== Rattus norvegicus Transmembrane protein 161A (Tmem161a) ==

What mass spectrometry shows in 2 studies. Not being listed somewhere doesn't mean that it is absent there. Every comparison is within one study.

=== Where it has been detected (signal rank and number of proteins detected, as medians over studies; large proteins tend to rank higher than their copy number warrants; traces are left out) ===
- heart	rank 4000 of 6700 (1 study)
- INS-1E cells	rank 6000 of 10000 (1 study)

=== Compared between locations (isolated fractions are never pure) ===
- Rattus norvegicus INS-1E cells | membrane fraction vs total lysate | 2x higher (n=3)